== UDP-glucose glycoprotein glucosyltransferase 1 (UGGT1) in Equus caballus ==

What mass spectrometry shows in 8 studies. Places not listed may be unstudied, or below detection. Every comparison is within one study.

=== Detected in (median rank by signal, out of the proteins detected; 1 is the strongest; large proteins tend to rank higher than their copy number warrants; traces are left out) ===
myofibroblasts	rank 250 of 3200 (1 study)
right ventricle	rank 600 of 4600 (1 study)
seminal plasma	rank 320 of 550 (1 study)
right atrium	rank 1100 of 3900 (2 studies, 650 to 1600)
left ventricle	rank 1200 of 3600 (2 studies, 580 to 1800)
deep digital flexor tendon	rank 1300 of 3900 (1 study)
left atrium	rank 1200 of 3100 (3 studies, 660 to 1800)
common digital extensor tendon	rank 1300 of 3800 (1 study)
endometrium	rank 1100 of 2000 (1 study)
superficial digital flexor tendon	rank 1800 of 4600 (1 study)
articular cartilage	rank 1900 of 3000 (1 study)